# Oryza sativa Alanine--tRNA ligase, chloroplastic/mitochondrial (Os06g0245800) [B9FSH5]

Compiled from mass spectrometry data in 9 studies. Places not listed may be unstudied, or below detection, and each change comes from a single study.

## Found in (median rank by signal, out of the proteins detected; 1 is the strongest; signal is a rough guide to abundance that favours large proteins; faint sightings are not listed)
  leaf; no. 510 of 6200 (7 studies, 280 to 3300)
  leaf (Oryza sativa with Magnaporthe oryzae); no. 530 of 2300 (1 study)
  seedling; no. 1200 of 4200 (1 study)
  shoot (Oryza sativa with Rhizoctonia solani); no. 2900 of 4300 (1 study)